**CD630_11760 (DUF177 domain-containing protein), Clostridioides difficile [Q18B35]**

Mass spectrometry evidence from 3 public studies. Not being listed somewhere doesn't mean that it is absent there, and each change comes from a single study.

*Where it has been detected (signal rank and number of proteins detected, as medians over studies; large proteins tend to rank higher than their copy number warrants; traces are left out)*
  cultured cells (Clostridioides difficile with Agathobacter rectalis): no. 280 of 1700 (1 study)
  cultured cells: no. 540 of 1600 (3 studies, 420 to 780)

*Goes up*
  co-culture with Agathobacter rectalis vs mono-culture — Clostridioides difficile 630 grown anaerobically in mGAM medium — 1.8x (n=4)